== Saccharomyces cerevisiae Ribosome assembly protein RSM22, mitochondrial (RSM22) ==

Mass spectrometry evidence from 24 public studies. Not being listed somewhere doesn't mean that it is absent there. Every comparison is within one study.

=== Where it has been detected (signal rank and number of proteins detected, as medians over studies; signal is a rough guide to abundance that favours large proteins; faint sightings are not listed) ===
- cultured cells  #2300 of 3800 (14 studies, middle half 1800 to 2600)

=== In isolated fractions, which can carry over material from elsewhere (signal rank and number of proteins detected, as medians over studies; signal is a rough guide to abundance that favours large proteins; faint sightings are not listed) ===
- cultured cells, 3,000 g pellet  #480 of 3900 (1 study)
- cultured cells, mitochondria  #380 of 2100 (4 studies, 200 to 1100)
- cultured cells, 1,000 g pellet  #560 of 3900 (1 study)
- cultured cells, nucleus  #890 of 3400 (1 study)

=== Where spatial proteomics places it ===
- mitochondrion  yeast cells

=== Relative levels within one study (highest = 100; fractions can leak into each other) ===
- fractions of cultured cells: 3,000 g pellet 100, 1,000 g pellet 67, 6,000 g pellet 23

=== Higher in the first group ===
- Hsf1 depletion with Msn2/Msn4 deletion vs wild type, at 42 °C for 60 min — Saccharomyces cerevisiae cells — 2.3x (n=3)

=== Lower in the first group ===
- 8 mM DTT (2 h) vs untreated — whole-cell homogenate of Saccharomyces cerevisiae (strain SSY122) cells grown in SCD medium — 2.2x (n=3)
- 37 °C vs 23 °C in wild type — mitochondria isolated from Saccharomyces cerevisiae YPH499 cells — 2x (n=4)

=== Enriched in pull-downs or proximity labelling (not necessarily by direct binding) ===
- HA-PUB1 WT pull-down vs background control pull-down — anti-HA pull-downs from Saccharomyces cerevisiae cell lysates — 60x (n=5)
- HA-PUB1 mutant N pull-down vs background control pull-down — anti-HA pull-downs from Saccharomyces cerevisiae cell lysates — 4.2x (n=5)
- FLAG-tagged Jlp2 pull-down vs HA-tagged Jlp2 control — anti-FLAG pull-downs from Saccharomyces cerevisiae cells — 14x (n=4)
- DestniID-Odc1 proximity labeling vs empty-vector control — streptavidin pull-downs of desthiobiotin-labeled proteins from Saccharomyces cerevisiae cells — 14x (n=3)
- Phb2-FLAG pull-down vs untagged wild-type control, LDS elution — anti-FLAG pull-downs from lysed mitochondria of Saccharomyces cerevisiae — 3x (n=3)